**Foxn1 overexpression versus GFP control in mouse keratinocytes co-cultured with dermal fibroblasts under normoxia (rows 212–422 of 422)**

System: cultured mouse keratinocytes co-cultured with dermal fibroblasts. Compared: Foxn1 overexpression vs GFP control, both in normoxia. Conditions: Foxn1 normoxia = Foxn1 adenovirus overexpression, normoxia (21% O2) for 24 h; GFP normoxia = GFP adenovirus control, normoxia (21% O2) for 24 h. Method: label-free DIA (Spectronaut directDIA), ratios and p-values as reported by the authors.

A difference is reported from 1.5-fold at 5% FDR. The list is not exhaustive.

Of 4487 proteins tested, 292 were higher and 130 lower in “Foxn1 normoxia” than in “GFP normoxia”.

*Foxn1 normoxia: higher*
gene name	description	fold change
Krt77	Keratin, type II cytoskeletal 1b	2.3×
Hagh	Hydroxyacylglutathione hydrolase, mitochondrial	2.3×
Peds1	Plasmanylethanolamine desaturase 1	2.3×
Gltp	Glycolipid transfer protein	2.3×
Akt1	RAC-alpha serine/threonine-protein kinase	2.2×
Tlcd2	TLC domain-containing protein 2	2.2×
Fbxo38	F-box only protein 38	2.2×
G6pc3	Glucose-6-phosphatase 3	2.2×
Ube2o	(E3-independent) E2 ubiquitin-conjugating enzyme UBE2O	2.2×
Il1rn	Interleukin-1 receptor antagonist protein	2.2×
Fam210b	Protein FAM210B, mitochondrial	2.2×
Hspa1b	Heat shock 70 kDa protein 1B	2.2×
Uchl1	Ubiquitin carboxyl-terminal hydrolase isozyme L1	2.2×
Calcoco1	Calcium-binding and coiled-coil domain-containing protein 1	2.2×
Abhd5	1-acylglycerol-3-phosphate O-acyltransferase ABHD5	2.2×
Minpp1	Multiple inositol polyphosphate phosphatase 1	2.1×
Cdkn2aip	CDKN2A-interacting protein	2.1×
Rxra	Retinoic acid receptor RXR-alpha	2.1×
Cst3	Cystatin-C	2.1×
Scarb2	Lysosome membrane protein 2	2.1×
Pdk3	[Pyruvate dehydrogenase (acetyl-transferring)] kinase isozyme 3, mitochondrial	2.1×
Atg2b	Autophagy-related protein 2 homolog B	2.1×
Pacs1	Phosphofurin acidic cluster sorting protein 1	2.1×
Gdpd1	Lysophospholipase D GDPD1	2.1×
Pithd1	PITH domain-containing protein 1	2.1×
Impact	Protein IMPACT	2×
Krt75	Keratin, type II cytoskeletal 75	2×
Tmem59	Transmembrane protein 59	2×
Lypd3	Ly6/PLAUR domain-containing protein 3	2×
Wipi1	WD repeat domain phosphoinositide-interacting protein 1	2×
Acot7	Cytosolic acyl coenzyme A thioester hydrolase	2×
Sccpdh	Saccharopine dehydrogenase-like oxidoreductase	2×
Tbc1d1	TBC1 domain family member 1	2×
Ric1	Guanine nucleotide exchange factor subunit RIC1	2×
Llgl2	LLGL scribble cell polarity complex component 2	2×
Fmnl2	Formin-like protein 2	2×
Ppfibp2	Liprin-beta-2	2×
Sbno1	Protein strawberry notch homolog 1	2×
Sts	Steryl-sulfatase	2×
Clk3	Dual specificity protein kinase CLK3	1.9×
Dock4	Dedicator of cytokinesis protein 4	1.9×
Hspb8	Heat shock protein beta-8	1.9×
Nt5c3a	Cytosolic 5'-nucleotidase 3A	1.9×
Tox4	TOX high mobility group box family member 4	1.9×
Cadm1	Cell adhesion molecule 1	1.9×
Irf2bpl	Probable E3 ubiquitin-protein ligase IRF2BPL	1.9×
Usp16	Ubiquitin carboxyl-terminal hydrolase 16	1.9×
Hdgfl3	Hepatoma-derived growth factor-related protein 3	1.9×
Tom1	Target of Myb1 membrane trafficking protein	1.9×
Sult2b1	Sulfotransferase 2B1	1.9×
Vgll4	Transcription cofactor vestigial-like protein 4	1.9×
Pus7	Pseudouridylate synthase 7 homolog	1.9×
Dohh	Deoxyhypusine hydroxylase	1.9×
Grsf1	G-rich sequence factor 1	1.9×
Ecpas	Proteasome adapter and scaffold protein ECM29	1.8×
Elp1	Elongator complex protein 1	1.8×
Pak4	Serine/threonine-protein kinase PAK 4	1.8×
Sc5d	Lathosterol oxidase	1.8×
Uck2	Uridine-cytidine kinase 2	1.8×
Ube2g1	Ubiquitin-conjugating enzyme E2 G1	1.8×
Pam16	Mitochondrial import inner membrane translocase subunit TIM16	1.8×
Anxa8	Annexin A8	1.8×
Stk17b	Serine/threonine-protein kinase 17B	1.8×
Txnrd3	Thioredoxin reductase 3	1.8×
Dnase2	Deoxyribonuclease-2-alpha	1.8×
Cln5	Bis(monoacylglycero)phosphate synthase CLN5	1.8×
Znf800	Zinc finger protein 800	1.8×
Ddx6	Probable ATP-dependent RNA helicase DDX6	1.8×
Atg4b	Cysteine protease ATG4B	1.8×
H2-K1	H-2 class I histocompatibility antigen, K-B alpha chain	1.8×
Pitpnm1	Membrane-associated phosphatidylinositol transfer protein 1	1.8×
Sqstm1	Sequestosome-1	1.8×
Cmip	C-Maf-inducing protein	1.8×
Sh3d21	SH3 domain-containing protein 21	1.8×
Bag5	BAG family molecular chaperone regulator 5	1.8×
Arf4	ADP-ribosylation factor 4	1.8×
Yap1	Transcriptional coactivator YAP1	1.8×
Parp12	Protein mono-ADP-ribosyltransferase PARP12	1.8×
Tprg1l	Tumor protein p63-regulated gene 1-like protein	1.7×
Emd	Emerin	1.7×
Arhgef37	Rho guanine nucleotide exchange factor 37	1.7×
Cpxm2	Inactive carboxypeptidase-like protein X2	1.7×
Aplf	Aprataxin and PNK-like factor	1.7×
Nrbp1	Nuclear receptor-binding protein	1.7×
Nudt4	Diphosphoinositol polyphosphate phosphohydrolase 2	1.7×
Slc4a7	Sodium bicarbonate cotransporter 3	1.7×
Bach1	Transcription regulator protein BACH1	1.7×
Ajuba	LIM domain-containing protein ajuba	1.7×
Cbx2	Chromobox protein homolog 2	1.7×
Clybl	Citramalyl-CoA lyase, mitochondrial	1.7×
Ccdc134	Coiled-coil domain-containing protein 134	1.7×
Arfgef1	Brefeldin A-inhibited guanine nucleotide-exchange protein 1	1.7×
Plekhf2	Pleckstrin homology domain-containing family F member 2	1.7×
Wdr45	WD repeat domain phosphoinositide-interacting protein 4	1.7×
Ly6d	Lymphocyte antigen 6D	1.7×
Zbtb1	Zinc finger and BTB domain-containing protein 1	1.7×
Slc35f6	Solute carrier family 35 member F6	1.7×
Maco1	Macoilin	1.7×
Cebpb	CCAAT/enhancer-binding protein beta	1.7×
Bag3	BAG family molecular chaperone regulator 3	1.7×
Grpel1	GrpE protein homolog 1, mitochondrial	1.7×
Cab39	Calcium-binding protein 39	1.7×
Bicdl2	BICD family-like cargo adapter 2	1.7×
Rcc2	Protein RCC2	1.7×
Sidt2	SID1 transmembrane family member 2	1.7×
Abhd12	Lysophosphatidylserine lipase ABHD12	1.7×
Rbbp6	E3 ubiquitin-protein ligase RBBP6	1.7×
Nat9	Alpha/beta-tubulin-N-acetyltransferase 9	1.7×
Prkab1	5'-AMP-activated protein kinase subunit beta-1	1.7×
Acsl1	Long-chain-fatty-acid--CoA ligase 1	1.7×
Zfp36	mRNA decay activator protein ZFP36	1.6×
Iws1	Protein IWS1 homolog	1.6×
Prkca	Protein kinase C alpha type	1.6×
Ubr2	E3 ubiquitin-protein ligase UBR2	1.6×
Ypel5	Protein yippee-like 5	1.6×
Dcun1d5	DCN1-like protein 5	1.6×
Yaf2	YY1-associated factor 2	1.6×
Dnajb4	DnaJ homolog subfamily B member 4	1.6×
Ogfod1	Prolyl 3-hydroxylase OGFOD1	1.6×
Abcf1	ATP-binding cassette sub-family F member 1	1.6×
Notch2	Neurogenic locus notch homolog protein 2	1.6×
Lamp2	Lysosome-associated membrane glycoprotein 2	1.6×
Trip4	Activating signal cointegrator 1	1.6×
Phaf1	Phagosome assembly factor 1	1.6×
Ogdh	2-oxoglutarate dehydrogenase complex component E1	1.6×
Septin5	Septin-5	1.6×
Slc11a2	Natural resistance-associated macrophage protein 2	1.6×
Spint1	Kunitz-type protease inhibitor 1	1.6×
Rab33b	Ras-related protein Rab-33B	1.6×
Lbr	Delta(14)-sterol reductase LBR	1.6×
Cd68	Macrosialin	1.6×
Ssbp3	Single-stranded DNA-binding protein 3	1.6×
Stim2	Stromal interaction molecule 2	1.6×
Borcs6	BLOC-1-related complex subunit 6	1.6×
Mindy1	Ubiquitin carboxyl-terminal hydrolase MINDY-1	1.6×
Alg5	Dolichyl-phosphate beta-glucosyltransferase	1.6×
Tmed4	Transmembrane emp24 domain-containing protein 4	1.6×
Arl6ip5	PRA1 family protein 3	1.6×
L1cam	Neural cell adhesion molecule L1	1.6×
Pkp4	Plakophilin-4	1.6×
Tnip1	TNFAIP3-interacting protein 1	1.6×
Prkaa2	5'-AMP-activated protein kinase catalytic subunit alpha-2	1.6×
Hadhb	Trifunctional enzyme subunit beta, mitochondrial	1.6×
Nrp2	Neuropilin-2	1.6×
Tlcd3a	TLC domain-containing protein 3A	1.6×
Mfge8	Lactadherin	1.6×
Yipf3	Protein YIPF3	1.6×
Prr9	Proline-rich protein 9	1.6×
Marchf5	E3 ubiquitin-protein ligase MARCHF5	1.6×
Tle3	Transducin-like enhancer protein 3	1.6×
Shroom3	Protein Shroom3	1.6×
Ldb1	LIM domain-binding protein 1	1.6×
Ndufa12	NADH dehydrogenase [ubiquinone] 1 alpha subcomplex subunit 12	1.6×
Iscu	Iron-sulfur cluster assembly enzyme ISCU	1.6×
Nudt3	Diphosphoinositol polyphosphate phosphohydrolase 1	1.6×
Iah1	Isoamyl acetate-hydrolyzing esterase 1 homolog	1.6×
Eif1	Eukaryotic translation initiation factor 1	1.6×
Plbd2	Putative phospholipase B-like 2	1.5×
Ctsa	Lysosomal protective protein	1.5×
Polr3h	DNA-directed RNA polymerase III subunit RPC8	1.5×
Znfx1	NFX1-type zinc finger-containing protein 1	1.5×
Ckb	Creatine kinase B-type	1.5×
Gsdma	Gasdermin-A	1.5×
Stard10	START domain-containing protein 10	1.5×
M6pr	Cation-dependent mannose-6-phosphate receptor	1.5×
Nsf	Vesicle-fusing ATPase	1.5×
Mccc1	Methylcrotonoyl-CoA carboxylase subunit alpha, mitochondrial	1.5×
Dap3	Small ribosomal subunit protein mS29	1.5×
Ppp3ca	Protein phosphatase 3 catalytic subunit alpha	1.5×
Rtn3	Reticulon-3	1.5×
Ubtf	Nucleolar transcription factor 1	1.5×
Pten	Phosphatidylinositol 3,4,5-trisphosphate 3-phosphatase and dual-specificity protein phosphatase PTEN	1.5×
Cyhr1	Cysteine and histidine-rich protein 1	1.5×
Irf2bp2	Interferon regulatory factor 2-binding protein 2	1.5×
Ptrh1	Probable peptidyl-tRNA hydrolase	1.5×
Mob1b	MOB kinase activator 1B	1.5×
Vps33b	Vacuolar protein sorting-associated protein 33B	1.5×
Perp	p53 apoptosis effector related to PMP-22	1.5×
Acot13	Acyl-coenzyme A thioesterase 13	1.5×
Ncor2	Nuclear receptor corepressor 2	1.5×
Pspc1	Paraspeckle component 1	1.5×
Got1	Aspartate aminotransferase, cytoplasmic	1.5×
Lancl1	Glutathione S-transferase LANCL1	1.5×
Tmem9	Proton-transporting V-type ATPase complex assembly regulator TMEM9	1.5×
C2cd2	C2 domain-containing protein 2	1.5×
Smap1	Stromal membrane-associated protein 1	1.5×

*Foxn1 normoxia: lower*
gene name	description	fold change
Shroom1	Protein Shroom1	1.5×
Cdcp1	CUB domain-containing protein 1	1.5×
Nadk	NAD kinase	1.5×
Fhl1	Four and a half LIM domains protein 1	1.5×
Pmvk	Phosphomevalonate kinase	1.5×
Def6	Differentially expressed in FDCP 6	1.5×
Cdk4	Cyclin-dependent kinase 4	1.5×
Clic3	Chloride intracellular channel protein 3	1.5×
Cd44	CD44 antigen	1.5×
Mycbp2	E3 ubiquitin-protein ligase MYCBP2	1.5×
Cdc42ep4	Cdc42 effector protein 4	1.5×
Notch1	Neurogenic locus notch homolog protein 1	1.5×
Nhsl3	NHS-like protein 3	1.5×
Otud7b	OTU domain-containing protein 7B	1.5×
Dcun1d3	DCN1-like protein 3	1.5×
Arhgef18	Rho guanine nucleotide exchange factor 18	1.5×
Slc25a48	Solute carrier family 25 member 48	1.5×
Dock9	Dedicator of cytokinesis protein 9	1.5×
Marcks	Myristoylated alanine-rich C-kinase substrate	1.5×
Sfr1	Swi5-dependent recombination DNA repair protein 1 homolog	1.5×
Filip1l	Filamin A-interacting protein 1-like	1.5×
Aldh1a3	Retinaldehyde dehydrogenase 3	1.5×
Trim47	E3 ubiquitin-protein ligase TRIM47	1.5×
Dnmt1	DNA (cytosine-5)-methyltransferase 1	1.5×
Gprc5a	Retinoic acid-induced protein 3	1.5×